**HT_0063640 (Large ribosomal subunit protein uL18), Chaetomium thermophilum**

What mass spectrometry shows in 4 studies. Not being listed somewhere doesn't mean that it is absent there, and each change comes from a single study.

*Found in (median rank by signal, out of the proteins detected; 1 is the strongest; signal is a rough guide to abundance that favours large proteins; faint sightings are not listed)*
cultured cells — no. 72 of 5000 (1 study)
mycelium — no. 1000 of 3700 (1 study)

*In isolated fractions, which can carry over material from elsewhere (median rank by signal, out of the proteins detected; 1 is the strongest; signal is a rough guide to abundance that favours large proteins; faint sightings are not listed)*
cultured cells, high-molecular-weight SEC fractions — no. 24 of 3000 (1 study)

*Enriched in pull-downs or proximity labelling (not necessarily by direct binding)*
Naa15 pull-down vs untagged wild-type control [IgG-Sepharose TAP pull-outs from mycelium of Chaetomium thermophilum]: 3.6-fold (n=3)